Amino acids and organic acids in human small airway epithelial cells at the time of hMPV infection

Primary human small airway epithelial cells were placed in growth-factor-free basal medium for 3 hours and infected with human metapneumovirus (hMPV) at a multiplicity of infection of 3. This sample was harvested at the time of infection. GC-MS with electron ionisation measured a small panel of amino acids and TCA-cycle and glycolysis-linked organic acids.

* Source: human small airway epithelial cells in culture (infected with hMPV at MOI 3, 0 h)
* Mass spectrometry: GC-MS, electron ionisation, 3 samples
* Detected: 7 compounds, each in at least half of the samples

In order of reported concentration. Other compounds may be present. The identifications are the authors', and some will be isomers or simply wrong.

Glutamine; Lactic acid; Glutamic acid; Pyruvic acid; Aspartic acid; 2-Oxoglutaric acid; Fumaric acid.

Glutamine is by far the most abundant, followed by lactate and glutamate, in line with glutamine as a main carbon and nitrogen source for cultured epithelial cells.